Title: Fjoh_1636, Polysulphide reductase, NrfD, Flavobacterium johnsoniae [A5FJF3]

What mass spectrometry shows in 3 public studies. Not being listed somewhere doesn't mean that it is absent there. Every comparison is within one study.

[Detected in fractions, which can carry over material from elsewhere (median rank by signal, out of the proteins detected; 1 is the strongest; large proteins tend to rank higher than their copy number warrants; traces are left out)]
• cultured cells, outer membrane [rank 37 of 1800 (1 study)]
• cultured cells, membranes [rank 220 of 1700 (2 studies, 130 to 300)]
• cultured cells, soluble fraction [rank 660 of 2400 (1 study)]